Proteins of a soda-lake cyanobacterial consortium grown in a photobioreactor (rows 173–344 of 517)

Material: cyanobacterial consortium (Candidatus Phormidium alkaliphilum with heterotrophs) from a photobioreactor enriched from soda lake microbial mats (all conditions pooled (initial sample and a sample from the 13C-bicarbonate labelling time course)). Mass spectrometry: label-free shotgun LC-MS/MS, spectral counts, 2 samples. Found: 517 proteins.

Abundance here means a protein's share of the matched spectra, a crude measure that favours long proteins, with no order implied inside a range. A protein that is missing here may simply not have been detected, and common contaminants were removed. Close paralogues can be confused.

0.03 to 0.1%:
Symbol,Accession,Protein name,Matched species
A0ABY5AQF3,A0ABY5AQF3,Glycine--tRNA ligase beta subunit,Phormidium yuhuli
argG,A0ABY5ARX0,Argininosuccinate synthase,Phormidium yuhuli
aroC,A0ABY5AQD5,Chorismate synthase,Phormidium yuhuli
aspS,A0ABY5ASM4,Aspartate--tRNA(Asp/Asn) ligase,Phormidium yuhuli
atpB,A0ABY5AXG4,ATP synthase subunit a,Phormidium yuhuli
atpH,A0ABY5AVK0,ATP synthase subunit delta,Phormidium yuhuli
ccmK,A0ABY5ANP2,Carboxysome shell protein CcmK,Phormidium yuhuli
clpP,A0ABY5AN25,ATP-dependent Clp protease proteolytic subunit,Phormidium yuhuli
clpX,Q8DLI1,ATP-dependent Clp protease ATP-binding subunit ClpX,Thermosynechococcus vestitus
cysC,A0ABY5AT83,Adenylyl-sulfate kinase,Phormidium yuhuli
der,P74120,GTPase Der,Synechocystis sp.
dnaJ,A0ABY5AQU6,Chaperone protein DnaJ,Phormidium yuhuli
dnaK,A0ABY5AQ64,Chaperone protein DnaK,Phormidium yuhuli
dnaN,A0ABY5AMI7,Beta sliding clamp,Phormidium yuhuli
dxr,A0ABY5AP58,1-deoxy-D-xylulose 5-phosphate reductoisomerase,Phormidium yuhuli
dxs,A0ABY5ATA2,1-deoxy-D-xylulose-5-phosphate synthase,Phormidium yuhuli
efp,A0ABY5ALA0,Elongation factor P,Phormidium yuhuli
fabF,A0ABY5APG4,3-oxoacyl-[acyl-carrier-protein] synthase 2,Phormidium yuhuli
fabZ,A0ABY5ALE3,3-hydroxyacyl-[acyl-carrier-protein] dehydratase FabZ,Phormidium yuhuli
ffh,A0ABY5AJM5,Signal recognition particle protein,Phormidium yuhuli
frr,A0ABY5AQX8,Ribosome-recycling factor,Phormidium yuhuli
ftsH3,A0ABY5AUU9,ATP-dependent zinc metalloprotease FtsH,Phormidium yuhuli
gap,A0ABY5AXQ4,Glyceraldehyde-3-phosphate dehydrogenase,Phormidium yuhuli
glgA,A0ABY5ALP3,Glycogen synthase,Phormidium yuhuli
gnd,A0ABY5ALW8,"6-phosphogluconate dehydrogenase, decarboxylating",Phormidium yuhuli
gor,A0ABY5ALI0,Glutathione reductase,Phormidium yuhuli
gpsA,A0ABY5ATM5,Glycerol-3-phosphate dehydrogenase,Phormidium yuhuli
gyrA,A0ABY5AX78,DNA gyrase subunit A,Phormidium yuhuli
hemB,A0ABY5AVI8,Delta-aminolevulinic acid dehydratase,Phormidium yuhuli
hmpF,A0ABY5ANV5,Pilus motility taxis protein HmpF,Phormidium yuhuli
htpG,A0ABY5ANK1,Molecular chaperone HtpG,Phormidium yuhuli
ilvD,A0ABY5ASG8,Dihydroxy-acid dehydratase,Phormidium yuhuli
infA,A0ABY5ARM3,Translation initiation factor IF-1,Phormidium yuhuli
infB,A0ABY5AJK1,Translation initiation factor IF-2,Phormidium yuhuli
infC,A0ABY5APT5,Translation initiation factor IF-3,Phormidium yuhuli
ispH,A0ABY5APV9,4-hydroxy-3-methylbut-2-enyl diphosphate reductase,Phormidium yuhuli
lpdA,A0ABY5AX61,Dihydrolipoyl dehydrogenase,Phormidium yuhuli
lysA,A0ABY5AR05,Diaminopimelate decarboxylase,Phormidium yuhuli
malQ,A0ABY5APY2,4-alpha-glucanotransferase,Phormidium yuhuli
metK,A0ABY5ALX8,S-adenosylmethionine synthase,Phormidium yuhuli
ndhK,A0ABY5ATB9,NAD(P)H-quinone oxidoreductase subunit K,Phormidium yuhuli
ndhM,A0ABY5AU92,NAD(P)H-quinone oxidoreductase subunit M,Phormidium yuhuli
NEA10_00055,A0ABY5APN4,Class I SAM-dependent methyltransferase,Phormidium yuhuli
NEA10_00350,A0ABY5APT7,TPM domain-containing protein,Phormidium yuhuli
NEA10_00550,A0ABY5AR68,Alpha/beta hydrolase,Phormidium yuhuli
NEA10_00575,A0ABY5ASF1,DUF3134 domain-containing protein,Phormidium yuhuli
NEA10_00965,A0ABY5AR82,RNA-binding protein,Phormidium yuhuli
NEA10_01170,A0ABY5AQ79,Aldose epimerase,Phormidium yuhuli
NEA10_01555,A0ABY5ARI6,C39 family peptidase,Phormidium yuhuli
NEA10_01770,A0ABY5AQJ1,peptidylprolyl isomerase,Phormidium yuhuli
NEA10_01890,A0ABY5ARP4,Phasin family protein,Phormidium yuhuli
NEA10_01905,A0ABY5ARN3,ATP-dependent Clp protease ATP-binding subunit,Phormidium yuhuli
NEA10_02185,A0ABY5AQR6,Tetratricopeptide repeat protein,Phormidium yuhuli
NEA10_02285,A0ABY5ARD7,Gamma carbonic anhydrase family protein,Phormidium yuhuli
NEA10_02870,A0ABY5ASE0,Phosphoketolase,Phormidium yuhuli
NEA10_03005,A0ABY5AUA1,RNA-binding protein,Phormidium yuhuli
NEA10_03040,A0ABY5AU01,AMP-binding protein,Phormidium yuhuli
NEA10_03360,A0ABY5ASE1,Cyanophycinase,Phormidium yuhuli
NEA10_03650,A0ABY5AUM2,PIN/TRAM domain-containing protein,Phormidium yuhuli
NEA10_03670,A0ABY5ASM9,Ssl1498 family light-harvesting-like protein,Phormidium yuhuli
NEA10_04485,A0ABY5AT13,succinate dehydrogenase,Phormidium yuhuli
NEA10_05310,A0ABY5ASF8,SDR family oxidoreductase,Phormidium yuhuli
NEA10_05600,A0ABY5ATL6,Peptidyl-prolyl cis-trans isomerase,Phormidium yuhuli
NEA10_05925,A0ABY5ATS6,"phosphoglucomutase (alpha-D-glucose-1,6-bisphosphate-dependent)",Phormidium yuhuli
NEA10_05990,A0ABY5AU30,Ribonuclease R,Phormidium yuhuli
NEA10_06030,A0ABY5ASS3,AMIN domain-containing protein,Phormidium yuhuli
NEA10_06530,A0ABY5ATL2,thioredoxin-dependent peroxiredoxin,Phormidium yuhuli
NEA10_06545,A0ABY5AU69,Tetratricopeptide repeat protein,Phormidium yuhuli
NEA10_07155,A0ABY5ATE6,SPFH domain-containing protein,Phormidium yuhuli
NEA10_07715,A0ABY5ATP5,GAF domain-containing protein,Phormidium yuhuli
NEA10_08810,A0ABY5AU90,DUF3318 domain-containing protein,Phormidium yuhuli
NEA10_08850,A0ABY5AU95,Cysteine synthase A,Phormidium yuhuli
NEA10_08970,A0ABY5AVP6,Uncharacterized protein,Phormidium yuhuli
NEA10_09015,A0ABY5AUC2,Glycoside hydrolase family 57 protein,Phormidium yuhuli
NEA10_09110,A0ABY5AXP9,LysR family transcriptional regulator,Phormidium yuhuli
NEA10_09255,A0ABY5AUH4,DUF91 domain-containing protein,Phormidium yuhuli
NEA10_09550,A0ABY5AXA5,histidine kinase,Phormidium yuhuli
NEA10_10110,A0ABY5AVZ8,histidine kinase,Phormidium yuhuli
NEA10_10390,A0ABY5AK22,Response regulator,Phormidium yuhuli
NEA10_10490,A0ABY5AJD6,TerB family tellurite resistance protein,Phormidium yuhuli
NEA10_10530,A0ABY5AK15,C39 family peptidase,Phormidium yuhuli
NEA10_10665,A0ABY5AK75,Thylakoid lumen protein,Phormidium yuhuli
NEA10_10725,A0ABY5AJK2,heme oxygenase (biliverdin-producing),Phormidium yuhuli
NEA10_11165,A0ABY5AL24,Folate-binding protein,Phormidium yuhuli
NEA10_11295,A0ABY5AKL8,Crp/Fnr family transcriptional regulator,Phormidium yuhuli
NEA10_12045,A0ABY5AN63,PRC-barrel domain-containing protein,Phormidium yuhuli
NEA10_12345,A0ABY5AKG2,Isoaspartyl peptidase/L-asparaginase,Phormidium yuhuli
NEA10_12900,A0ABY5ANE8,Coiled coil domain-containing protein,Phormidium yuhuli
NEA10_13000,A0ABY5ANF6,Rubredoxin,Phormidium yuhuli
NEA10_13035,A0ABY5AKR1,Phosphoglucomutase/phosphomannomutase family protein,Phormidium yuhuli
NEA10_13085,A0ABY5AM11,Amidohydrolase family protein,Phormidium yuhuli
NEA10_13155,A0ABY5ALD1,DUF2862 domain-containing protein,Phormidium yuhuli
NEA10_13350,A0ABY5ALZ2,thioredoxin-dependent peroxiredoxin,Phormidium yuhuli
NEA10_13390,A0ABY5AKX2,MoaD/ThiS family protein,Phormidium yuhuli
NEA10_14035,A0ABY5AL84,AbrB family transcriptional regulator,Phormidium yuhuli
NEA10_14090,A0ABY5AM24,Alpha-amylase,Phormidium yuhuli
NEA10_14375,A0ABY5AM65,BamA/TamA family outer membrane protein,Phormidium yuhuli
NEA10_14630,A0ABY5ALJ4,Uncharacterized protein,Phormidium yuhuli
NEA10_15030,A0ABY5ALR6,Photosystem I reaction center subunit XI,Phormidium yuhuli
NEA10_15805,A0ABY5AM62,Glycosyltransferase family 4 protein,Phormidium yuhuli
NEA10_16080,A0ABY5AMA0,Inorganic pyrophosphatase,Phormidium yuhuli
NEA10_16585,A0ABY5AVD6,Alanine--glyoxylate aminotransferase family protein,Phormidium yuhuli
NEA10_16725,A0ABY5AMM6,NAD-dependent epimerase/dehydratase family protein,Phormidium yuhuli
NEA10_17350,A0ABY5AP68,Uncharacterized protein,Phormidium yuhuli
NEA10_17490,A0ABY5AN45,SDR family oxidoreductase,Phormidium yuhuli
NEA10_17575,A0ABY5AN51,Metalloregulator ArsR/SmtB family transcription factor,Phormidium yuhuli
NEA10_17975,A0ABY5APD1,Uncharacterized protein,Phormidium yuhuli
NEA10_18200,A0ABY5APH8,CBS domain-containing protein,Phormidium yuhuli
NEA10_18205,A0ABY5AQU8,HEAT repeat domain-containing protein,Phormidium yuhuli
NEA10_18275,A0ABY5APJ5,Alpha/beta hydrolase,Phormidium yuhuli
NEA10_18550,A0ABY5APD2,Diflavin flavoprotein,Phormidium yuhuli
NEA10_18890,A0ABY5APT2,Antibiotic biosynthesis monooxygenase,Phormidium yuhuli
NEA10_18985,A0ABY5APY1,ornithine cyclodeaminase,Phormidium yuhuli
NEA10_19305,A0ABY5AP14,Anti-sigma factor antagonist,Phormidium yuhuli
NEA10_19315,A0ABY5AP04,Iron-sulfur cluster carrier protein,Phormidium yuhuli
NEA10_19435,A0ABY5AQ18,RNA-binding protein,Phormidium yuhuli
NEA10_19470,A0ABY5AP45,Anti-sigma factor antagonist,Phormidium yuhuli
NEA10_20055,A0ABY5AS87,Uncharacterized protein,Phormidium yuhuli
NEA10_20060,A0ABY5AQL1,Uncharacterized protein,Phormidium yuhuli
NEA10_20185,A0ABY5AY44,YbjN domain-containing protein,Phormidium yuhuli
NEA10_20215,A0ABY5AQH1,Hydrogenase,Phormidium yuhuli
NEA10_20225,A0ABY5AVF3,DUF3086 domain-containing protein,Phormidium yuhuli
NEA10_20345,A0ABY5APM8,Type IV pilus twitching motility protein PilT,Phormidium yuhuli
nusG,A0ABY5AS83,Transcription termination/antitermination protein NusG,Phormidium yuhuli
Osc7112_2632,K9VGI6,cysteine synthase,Phormidium nigroviride
pds,A0ABY5AVG4,Phytoene dehydrogenase,Phormidium yuhuli
petB,A0ABY5AK65,Cytochrome b6,Phormidium yuhuli
pgi,A0ABY5ALK6,Glucose-6-phosphate isomerase,Phormidium yuhuli
pheS,A0ABY5AQV0,Phenylalanine--tRNA ligase alpha subunit,Phormidium yuhuli
pheT,A0ABY5AVW2,Phenylalanine--tRNA ligase beta subunit,Phormidium yuhuli
ppc,A0ABY5AQ76,Phosphoenolpyruvate carboxylase,Phormidium yuhuli
prk,P37101,Phosphoribulokinase,Synechocystis sp.
prs,A0ABY5ANH6,Ribose-phosphate pyrophosphokinase,Phormidium yuhuli
pruA,A0ABY5AU09,L-glutamate gamma-semialdehyde dehydrogenase,Phormidium yuhuli
purA,A0ABY5AQD4,Adenylosuccinate synthetase,Phormidium yuhuli
purH,A0ABY5AY48,Bifunctional purine biosynthesis protein PurH,Phormidium yuhuli
purL,A0ABY5AQ02,Phosphoribosylformylglycinamidine synthase subunit PurL,Phormidium yuhuli
pyk,A0ABY5AR43,Pyruvate kinase,Phormidium yuhuli
pyrH,Q8DM63,Uridylate kinase,Thermosynechococcus vestitus
recA,A0ABY5AWN2,Protein RecA,Phormidium yuhuli
rnj,A0ABY5AVE7,Ribonuclease J,Phormidium yuhuli
rpe,A0ABY5APF1,Ribulose-phosphate 3-epimerase,Phormidium yuhuli
rpiA,A0ABY5AK69,Ribose-5-phosphate isomerase A,Phormidium yuhuli
rplI,A0ABY5AJJ7,Large ribosomal subunit protein bL9,Phormidium yuhuli
rplM,A0ABY5AU48,Large ribosomal subunit protein uL13,Phormidium yuhuli
rplO,A0ABY5AS81,Large ribosomal subunit protein uL15,Phormidium yuhuli
rplP,A0ABY5ARP7,Large ribosomal subunit protein uL16,Phormidium yuhuli
rplQ,A0ABY5ARM6,Large ribosomal subunit protein bL17,Phormidium yuhuli
rplW,A0ABY5AS92,Large ribosomal subunit protein uL23,Phormidium yuhuli
rplX,A0ABY5AU60,Large ribosomal subunit protein uL24,Phormidium yuhuli
rplY,A0ABY5AQC3,Large ribosomal subunit protein bL25,Phormidium yuhuli
rpmB,A0ABY5AM88,Large ribosomal subunit protein bL28,Phormidium yuhuli
rpmC,A0ABY5ARQ1,Large ribosomal subunit protein uL29,Phormidium yuhuli
rpoD,A0ABY5AM74,RNA polymerase sigma factor SigA,Phormidium yuhuli
rpsF,A0ABY5ATG4,Small ribosomal subunit protein bS6,Phormidium yuhuli
rpsI,A0ABY5ASN4,Small ribosomal subunit protein uS9,Phormidium yuhuli
rpsJ,A0ABY5AV19,Small ribosomal subunit protein uS10,Phormidium yuhuli
rpsL,A0ABY5ATX6,Small ribosomal subunit protein uS12,Phormidium yuhuli
rpsQ,A0ABY5ARP0,Small ribosomal subunit protein uS17,Phormidium yuhuli
rpsS,A0ABY5AUT1,Small ribosomal subunit protein uS19,Phormidium yuhuli
rseP,A0ABY5AQ88,Zinc metalloprotease,Phormidium yuhuli
sat,A0ABY5APN6,Sulfate adenylyltransferase,Phormidium yuhuli
sir,A0ABY5AT97,assimilatory sulfite reductase (ferredoxin),Phormidium yuhuli
tal,A0ABY5AMH2,Transaldolase,Phormidium yuhuli
thiC,A0ABY5ANT7,Phosphomethylpyrimidine synthase,Phormidium yuhuli
tpiA,A0ABY5AT91,Triosephosphate isomerase,Phormidium yuhuli
typA,A0ABY5API1,Large ribosomal subunit assembly factor BipA,Phormidium yuhuli
ureC,A0ABY5AMA3,Urease subunit alpha,Phormidium yuhuli
ycf48,A0ABY5AVU1,Photosystem II assembly lipoprotein Ycf48,Phormidium yuhuli
yidC,A0ABY5AQG6,Membrane protein insertase YidC,Phormidium yuhuli
zds,A0ABY5AP25,"9,9'-di-cis-zeta-carotene desaturase",Phormidium yuhuli
zwf,A0ABY5APP0,Glucose-6-phosphate 1-dehydrogenase,Phormidium yuhuli